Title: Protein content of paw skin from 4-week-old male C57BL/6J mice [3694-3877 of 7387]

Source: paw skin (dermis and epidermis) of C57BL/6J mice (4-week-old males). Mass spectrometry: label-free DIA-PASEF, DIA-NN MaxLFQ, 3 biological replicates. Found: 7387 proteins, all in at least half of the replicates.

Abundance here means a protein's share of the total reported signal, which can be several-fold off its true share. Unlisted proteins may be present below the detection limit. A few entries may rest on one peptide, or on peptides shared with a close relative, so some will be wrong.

{"Rank": 3694, "Gene name": "Nol7", "Accession": "Q9D7Z3", "Amount (ppm)": 19}
{"Rank": 3695, "Gene name": "Cebpb", "Accession": "P28033", "Amount (ppm)": 19}
{"Rank": 3696, "Gene name": "Cox6b1", "Accession": "P56391", "Amount (ppm)": 19}
{"Rank": 3697, "Gene name": "Abcb7", "Accession": "Q61102", "Amount (ppm)": 19}
{"Rank": 3698, "Gene name": "Rab24", "Accession": "P35290", "Amount (ppm)": 19}
{"Rank": 3699, "Gene name": "Cux1", "Accession": "Cux1", "Amount (ppm)": 19}
{"Rank": 3700, "Gene name": "Atp7a", "Accession": "Q64430", "Amount (ppm)": 19}
{"Rank": 3701, "Gene name": "Nfu1", "Accession": "Q9QZ23", "Amount (ppm)": 19}
{"Rank": 3702, "Gene name": "Shc1", "Accession": "P98083", "Amount (ppm)": 19}
{"Rank": 3703, "Gene name": "Cwh43", "Accession": "Q91YL7", "Amount (ppm)": 19}
{"Rank": 3704, "Gene name": "Tmf1", "Accession": "B9EKI3", "Amount (ppm)": 19}
{"Rank": 3705, "Gene name": "Mrpl38", "Accession": "Q8K2M0", "Amount (ppm)": 19}
{"Rank": 3706, "Gene name": "Lrrc15", "Accession": "Q80X72", "Amount (ppm)": 19}
{"Rank": 3707, "Gene name": "Dnaja1", "Accession": "P63037", "Amount (ppm)": 19}
{"Rank": 3708, "Gene name": "Mrps5", "Accession": "Q99N87", "Amount (ppm)": 19}
{"Rank": 3709, "Gene name": "Adamtsl4", "Accession": "Q80T21", "Amount (ppm)": 19}
{"Rank": 3710, "Gene name": "Slc27a1", "Accession": "Q60714", "Amount (ppm)": 19}
{"Rank": 3711, "Gene name": "Osbpl11", "Accession": "Q8CI95", "Amount (ppm)": 19}
{"Rank": 3712, "Gene name": "Rab4b", "Accession": "Q91ZR1", "Amount (ppm)": 19}
{"Rank": 3713, "Gene name": "Hbs1l", "Accession": "Q69ZS7", "Amount (ppm)": 19}
{"Rank": 3714, "Gene name": "Mrps31", "Accession": "Q61733", "Amount (ppm)": 19}
{"Rank": 3715, "Gene name": "Nf1", "Accession": "Q04690", "Amount (ppm)": 19}
{"Rank": 3716, "Gene name": "Nol9", "Accession": "Q3TZX8", "Amount (ppm)": 19}
{"Rank": 3717, "Gene name": "Sbf1", "Accession": "Q6ZPE2", "Amount (ppm)": 19}
{"Rank": 3718, "Gene name": "Alg2", "Accession": "Q9DBE8", "Amount (ppm)": 19}
{"Rank": 3719, "Gene name": "Nup43", "Accession": "P59235", "Amount (ppm)": 19}
{"Rank": 3720, "Gene name": "Nubp2", "Accession": "Q9R061", "Amount (ppm)": 19}
{"Rank": 3721, "Gene name": "Alcam", "Accession": "Q61490", "Amount (ppm)": 19}
{"Rank": 3722, "Gene name": "Arhgap32", "Accession": "Q811P8", "Amount (ppm)": 19}
{"Rank": 3723, "Gene name": "Usp3", "Accession": "Q91W36", "Amount (ppm)": 19}
{"Rank": 3724, "Gene name": "Mrpl37", "Accession": "Q921S7", "Amount (ppm)": 19}
{"Rank": 3725, "Gene name": "Tmem119", "Accession": "Q8R138", "Amount (ppm)": 19}
{"Rank": 3726, "Gene name": "Afg3l1/Afg3l2", "Accession": "Q920A7", "Amount (ppm)": 19}
{"Rank": 3727, "Gene name": "Nudt9", "Accession": "Q8BVU5", "Amount (ppm)": 19}
{"Rank": 3728, "Gene name": "Mylpf", "Accession": "Mylpf", "Amount (ppm)": 19}
{"Rank": 3729, "Gene name": "Mon2", "Accession": "Q80TL7", "Amount (ppm)": 19}
{"Rank": 3730, "Gene name": "Slc25a17", "Accession": "O70579", "Amount (ppm)": 19}
{"Rank": 3731, "Gene name": "Utp18", "Accession": "Q5SSI6", "Amount (ppm)": 19}
{"Rank": 3732, "Gene name": "Mif4gd", "Accession": "Q3UBZ5", "Amount (ppm)": 19}
{"Rank": 3733, "Gene name": "Klk11", "Accession": "Q9QYN3", "Amount (ppm)": 19}
{"Rank": 3734, "Gene name": "Hddc2", "Accession": "Q3SXD3", "Amount (ppm)": 19}
{"Rank": 3735, "Gene name": "Erbin", "Accession": "Q80TH2", "Amount (ppm)": 19}
{"Rank": 3736, "Gene name": "Htt", "Accession": "P42859", "Amount (ppm)": 19}
{"Rank": 3737, "Gene name": "Chmp5", "Accession": "Q9D7S9", "Amount (ppm)": 19}
{"Rank": 3738, "Gene name": "Srpk2", "Accession": "O54781", "Amount (ppm)": 19}
{"Rank": 3739, "Gene name": "Sema4b", "Accession": "Q62179", "Amount (ppm)": 19}
{"Rank": 3740, "Gene name": "Fam76b", "Accession": "Q80XP8", "Amount (ppm)": 19}
{"Rank": 3741, "Gene name": "Fmnl2", "Accession": "A2APV2", "Amount (ppm)": 19}
{"Rank": 3742, "Gene name": "Mrpl46", "Accession": "Q9EQI8", "Amount (ppm)": 19}
{"Rank": 3743, "Gene name": "Creld2", "Accession": "Q9CYA0", "Amount (ppm)": 19}
{"Rank": 3744, "Gene name": "Spata5", "Accession": "Spata5", "Amount (ppm)": 19}
{"Rank": 3745, "Gene name": "Rbm28", "Accession": "Q8CGC6", "Amount (ppm)": 19}
{"Rank": 3746, "Gene name": "Plp1", "Accession": "P60202", "Amount (ppm)": 19}
{"Rank": 3747, "Gene name": "Gab1", "Accession": "Q9QYY0", "Amount (ppm)": 19}
{"Rank": 3748, "Gene name": "Dynlrb1", "Accession": "P62627", "Amount (ppm)": 19}
{"Rank": 3749, "Gene name": "Bsdc1", "Accession": "Q80Y55", "Amount (ppm)": 19}
{"Rank": 3750, "Gene name": "Grpel1", "Accession": "Q99LP6", "Amount (ppm)": 19}
{"Rank": 3751, "Gene name": "Sdcbp2", "Accession": "Q99JZ0", "Amount (ppm)": 19}
{"Rank": 3752, "Gene name": "Ppp1r21", "Accession": "Q3TDD9", "Amount (ppm)": 19}
{"Rank": 3753, "Gene name": "Ctr9", "Accession": "Q62018", "Amount (ppm)": 19}
{"Rank": 3754, "Gene name": "Isg15", "Accession": "Q64339", "Amount (ppm)": 19}
{"Rank": 3755, "Gene name": "Scrn2", "Accession": "Q8VCA8", "Amount (ppm)": 19}
{"Rank": 3756, "Gene name": "Tsr1", "Accession": "Q5SWD9", "Amount (ppm)": 19}
{"Rank": 3757, "Gene name": "Map2k2", "Accession": "Q63932", "Amount (ppm)": 19}
{"Rank": 3758, "Gene name": "Nosip", "Accession": "Q9D6T0", "Amount (ppm)": 19}
{"Rank": 3759, "Gene name": "Erbb2", "Accession": "P70424", "Amount (ppm)": 19}
{"Rank": 3760, "Gene name": "Prg4", "Accession": "Q9JM99", "Amount (ppm)": 19}
{"Rank": 3761, "Gene name": "Lmf2", "Accession": "Q8C3X8", "Amount (ppm)": 19}
{"Rank": 3762, "Gene name": "Vsig8", "Accession": "Q6P3A4", "Amount (ppm)": 19}
{"Rank": 3763, "Gene name": "Vps13c", "Accession": "Q8BX70", "Amount (ppm)": 19}
{"Rank": 3764, "Gene name": "Itga7", "Accession": "Q61738", "Amount (ppm)": 19}
{"Rank": 3765, "Gene name": "Pdcd11", "Accession": "Q6NS46", "Amount (ppm)": 19}
{"Rank": 3766, "Gene name": "Itch", "Accession": "Q8C863", "Amount (ppm)": 19}
{"Rank": 3767, "Gene name": "Eif2s3y", "Accession": "Q9Z0N2", "Amount (ppm)": 19}
{"Rank": 3768, "Gene name": "Clip2", "Accession": "Q9Z0H8", "Amount (ppm)": 19}
{"Rank": 3769, "Gene name": "Txndc9", "Accession": "Q9CQ79", "Amount (ppm)": 19}
{"Rank": 3770, "Gene name": "Grwd1", "Accession": "Q810D6", "Amount (ppm)": 19}
{"Rank": 3771, "Gene name": "Pbrm1", "Accession": "Q8BSQ9", "Amount (ppm)": 19}
{"Rank": 3772, "Gene name": "Agfg1", "Accession": "Q8K2K6", "Amount (ppm)": 19}
{"Rank": 3773, "Gene name": "Cdc40", "Accession": "Q9DC48", "Amount (ppm)": 19}
{"Rank": 3774, "Gene name": "Gclc", "Accession": "P97494", "Amount (ppm)": 19}
{"Rank": 3775, "Gene name": "Nfyc", "Accession": "P70353", "Amount (ppm)": 19}
{"Rank": 3776, "Gene name": "Rnf25", "Accession": "Q9QZR0", "Amount (ppm)": 19}
{"Rank": 3777, "Gene name": "C5", "Accession": "P06684", "Amount (ppm)": 19}
{"Rank": 3778, "Gene name": "Mrps27", "Accession": "Q8BK72", "Amount (ppm)": 19}
{"Rank": 3779, "Gene name": "Dock9", "Accession": "Q8BIK4", "Amount (ppm)": 18}
{"Rank": 3780, "Gene name": "Krt39", "Accession": "Q6IFX4", "Amount (ppm)": 18}
{"Rank": 3781, "Gene name": "Camk2g", "Accession": "Q923T9", "Amount (ppm)": 18}
{"Rank": 3782, "Gene name": "Inpp5a", "Accession": "Q7TNC9", "Amount (ppm)": 18}
{"Rank": 3783, "Gene name": "Pld2", "Accession": "P97813", "Amount (ppm)": 18}
{"Rank": 3784, "Gene name": "Tesc", "Accession": "Q9JKL5", "Amount (ppm)": 18}
{"Rank": 3785, "Gene name": "Thnsl2", "Accession": "Q80W22", "Amount (ppm)": 18}
{"Rank": 3786, "Gene name": "Epb41l1", "Accession": "Q9Z2H5", "Amount (ppm)": 18}
{"Rank": 3787, "Gene name": "Smap2", "Accession": "Q7TN29", "Amount (ppm)": 18}
{"Rank": 3788, "Gene name": "Mtmr9", "Accession": "Q9Z2D0", "Amount (ppm)": 18}
{"Rank": 3789, "Gene name": "C4bpa", "Accession": "P08607", "Amount (ppm)": 18}
{"Rank": 3790, "Gene name": "Polr1d", "Accession": "P97304", "Amount (ppm)": 18}
{"Rank": 3791, "Gene name": "Fmnl1", "Accession": "Q9JL26", "Amount (ppm)": 18}
{"Rank": 3792, "Gene name": "Ptk6", "Accession": "Q64434", "Amount (ppm)": 18}
{"Rank": 3793, "Gene name": "Lsm6", "Accession": "P62313", "Amount (ppm)": 18}
{"Rank": 3794, "Gene name": "Cd200", "Accession": "O54901", "Amount (ppm)": 18}
{"Rank": 3795, "Gene name": "Atp5pf", "Accession": "P97450", "Amount (ppm)": 18}
{"Rank": 3796, "Gene name": "Maea", "Accession": "Q4VC33", "Amount (ppm)": 18}
{"Rank": 3797, "Gene name": "Elovl1", "Accession": "Q9JLJ5", "Amount (ppm)": 18}
{"Rank": 3798, "Gene name": "Folr2", "Accession": "Q05685", "Amount (ppm)": 18}
{"Rank": 3799, "Gene name": "Ascc1", "Accession": "Q9D8Z1", "Amount (ppm)": 18}
{"Rank": 3800, "Gene name": "Ampd3", "Accession": "O08739", "Amount (ppm)": 18}
{"Rank": 3801, "Gene name": "Mrtfb", "Accession": "P59759", "Amount (ppm)": 18}
{"Rank": 3802, "Gene name": "Coq6", "Accession": "Q8R1S0", "Amount (ppm)": 18}
{"Rank": 3803, "Gene name": "Nt5dc1", "Accession": "Q8C5P5", "Amount (ppm)": 18}
{"Rank": 3804, "Gene name": "Vps18", "Accession": "Q8R307", "Amount (ppm)": 18}
{"Rank": 3805, "Gene name": "Clcc1", "Accession": "Q99LI2", "Amount (ppm)": 18}
{"Rank": 3806, "Gene name": "Wdr82", "Accession": "Q8BFQ4", "Amount (ppm)": 18}
{"Rank": 3807, "Gene name": "Rnase4", "Accession": "Q9JJH1", "Amount (ppm)": 18}
{"Rank": 3808, "Gene name": "Dffa", "Accession": "O54786", "Amount (ppm)": 18}
{"Rank": 3809, "Gene name": "Tbl3", "Accession": "Q8C4J7", "Amount (ppm)": 18}
{"Rank": 3810, "Gene name": "Bckdhb", "Accession": "Q6P3A8", "Amount (ppm)": 18}
{"Rank": 3811, "Gene name": "Decr2", "Accession": "Q9WV68", "Amount (ppm)": 18}
{"Rank": 3812, "Gene name": "Elmo3", "Accession": "Q8BYZ7", "Amount (ppm)": 18}
{"Rank": 3813, "Gene name": "Pigk", "Accession": "Q9CXY9", "Amount (ppm)": 18}
{"Rank": 3814, "Gene name": "Atp6ap2", "Accession": "Q9CYN9", "Amount (ppm)": 18}
{"Rank": 3815, "Gene name": "Zbtb7a", "Accession": "O88939", "Amount (ppm)": 18}
{"Rank": 3816, "Gene name": "Mrps24", "Accession": "Q9CQV5", "Amount (ppm)": 18}
{"Rank": 3817, "Gene name": "Map3k4", "Accession": "O08648", "Amount (ppm)": 18}
{"Rank": 3818, "Gene name": "Mpzl3", "Accession": "Q3V3F6", "Amount (ppm)": 18}
{"Rank": 3819, "Gene name": "Asap1", "Accession": "Q9QWY8", "Amount (ppm)": 18}
{"Rank": 3820, "Gene name": "Mboat7", "Accession": "Q8CHK3", "Amount (ppm)": 18}
{"Rank": 3821, "Gene name": "Ctdp1", "Accession": "Q7TSG2", "Amount (ppm)": 18}
{"Rank": 3822, "Gene name": "Uqcrh", "Accession": "P99028", "Amount (ppm)": 18}
{"Rank": 3823, "Gene name": "Il18", "Accession": "P70380", "Amount (ppm)": 18}
{"Rank": 3824, "Gene name": "Ncald", "Accession": "Q91X97", "Amount (ppm)": 18}
{"Rank": 3825, "Gene name": "Iscu", "Accession": "Q9D7P6", "Amount (ppm)": 18}
{"Rank": 3826, "Gene name": "Galnt1", "Accession": "O08912", "Amount (ppm)": 18}
{"Rank": 3827, "Gene name": "Ints3", "Accession": "Q7TPD0", "Amount (ppm)": 18}
{"Rank": 3828, "Gene name": "Ntan1", "Accession": "Q64311", "Amount (ppm)": 18}
{"Rank": 3829, "Gene name": "Thoc7", "Accession": "Q7TMY4", "Amount (ppm)": 18}
{"Rank": 3830, "Gene name": "Nipal4", "Accession": "Q8BZF2", "Amount (ppm)": 18}
{"Rank": 3831, "Gene name": "Utp14a", "Accession": "Q640M1", "Amount (ppm)": 18}
{"Rank": 3832, "Gene name": "Slc6a19", "Accession": "Q9D687", "Amount (ppm)": 18}
{"Rank": 3833, "Gene name": "Tomm20", "Accession": "Q9DCC8", "Amount (ppm)": 18}
{"Rank": 3834, "Gene name": "Brcc3", "Accession": "P46737", "Amount (ppm)": 18}
{"Rank": 3835, "Gene name": "Plekha1", "Accession": "Q8BUL6", "Amount (ppm)": 18}
{"Rank": 3836, "Gene name": "Ndufaf3", "Accession": "Q9JKL4", "Amount (ppm)": 18}
{"Rank": 3837, "Gene name": "Selenos", "Accession": "Q9BCZ4", "Amount (ppm)": 18}
{"Rank": 3838, "Gene name": "Irgq", "Accession": "Q8VIM9", "Amount (ppm)": 18}
{"Rank": 3839, "Gene name": "Trip6", "Accession": "Q9Z1Y4", "Amount (ppm)": 18}
{"Rank": 3840, "Gene name": "Pals2", "Accession": "Q9JLB0", "Amount (ppm)": 18}
{"Rank": 3841, "Gene name": "Cog2", "Accession": "Q921L5", "Amount (ppm)": 18}
{"Rank": 3842, "Gene name": "Msi2", "Accession": "Q920Q6", "Amount (ppm)": 18}
{"Rank": 3843, "Gene name": "Sccpdh", "Accession": "Q8R127", "Amount (ppm)": 18}
{"Rank": 3844, "Gene name": "Nop14", "Accession": "Q8R3N1", "Amount (ppm)": 18}
{"Rank": 3845, "Gene name": "Prelid1", "Accession": "Q8R107", "Amount (ppm)": 18}
{"Rank": 3846, "Gene name": "Xpnpep3", "Accession": "B7ZMP1", "Amount (ppm)": 18}
{"Rank": 3847, "Gene name": "Ilkap", "Accession": "Q8R0F6", "Amount (ppm)": 18}
{"Rank": 3848, "Gene name": "Tns3", "Accession": "Q5SSZ5", "Amount (ppm)": 18}
{"Rank": 3849, "Gene name": "Lage3", "Accession": "Q9CR70", "Amount (ppm)": 18}
{"Rank": 3850, "Gene name": "Orm1/Orm2", "Accession": "Q60590", "Amount (ppm)": 18}
{"Rank": 3851, "Gene name": "Hmox1", "Accession": "P14901", "Amount (ppm)": 18}
{"Rank": 3852, "Gene name": "Tnfaip8", "Accession": "Q921Z5", "Amount (ppm)": 18}
{"Rank": 3853, "Gene name": "Micu1", "Accession": "Q8VCX5", "Amount (ppm)": 18}
{"Rank": 3854, "Gene name": "Usp8", "Accession": "Q80U87", "Amount (ppm)": 18}
{"Rank": 3855, "Gene name": "Bin3", "Accession": "Q9JI08", "Amount (ppm)": 18}
{"Rank": 3856, "Gene name": "Fdft1", "Accession": "P53798", "Amount (ppm)": 18}
{"Rank": 3857, "Gene name": "Igk-V19-17", "Accession": "Igk-V19-17", "Amount (ppm)": 18}
{"Rank": 3858, "Gene name": "Llph", "Accession": "Q9D945", "Amount (ppm)": 18}
{"Rank": 3859, "Gene name": "Srgap2", "Accession": "Q91Z67", "Amount (ppm)": 18}
{"Rank": 3860, "Gene name": "Mad1l1", "Accession": "Q9WTX8", "Amount (ppm)": 18}
{"Rank": 3861, "Gene name": "Bola1", "Accession": "Q9D8S9", "Amount (ppm)": 18}
{"Rank": 3862, "Gene name": "Micu2", "Accession": "Q8CD10", "Amount (ppm)": 18}
{"Rank": 3863, "Gene name": "Acbd6", "Accession": "Q9D061", "Amount (ppm)": 18}
{"Rank": 3864, "Gene name": "Marchf5", "Accession": "Q3KNM2", "Amount (ppm)": 18}
{"Rank": 3865, "Gene name": "Dnajc10", "Accession": "Q9DC23", "Amount (ppm)": 18}
{"Rank": 3866, "Gene name": "Thg1l", "Accession": "Q9CY52", "Amount (ppm)": 18}
{"Rank": 3867, "Gene name": "Gfpt2", "Accession": "Q9Z2Z9", "Amount (ppm)": 18}
{"Rank": 3868, "Gene name": "Ifi30", "Accession": "Q9ESY9", "Amount (ppm)": 18}
{"Rank": 3869, "Gene name": "Pex16", "Accession": "Q91XC9", "Amount (ppm)": 18}
{"Rank": 3870, "Gene name": "Gmfg", "Accession": "Q9ERL7", "Amount (ppm)": 18}
{"Rank": 3871, "Gene name": "Ube2a", "Accession": "Q9Z255", "Amount (ppm)": 18}
{"Rank": 3872, "Gene name": "Olah", "Accession": "Q8R197", "Amount (ppm)": 18}
{"Rank": 3873, "Gene name": "Fhit", "Accession": "O89106", "Amount (ppm)": 18}
{"Rank": 3874, "Gene name": "Ppp6r1", "Accession": "Q7TSI3", "Amount (ppm)": 18}
{"Rank": 3875, "Gene name": "Myef2", "Accession": "Q8C854", "Amount (ppm)": 18}
{"Rank": 3876, "Gene name": "Ppfia3", "Accession": "P60469", "Amount (ppm)": 17}
{"Rank": 3877, "Gene name": "Ccny", "Accession": "Q8BGU5", "Amount (ppm)": 17}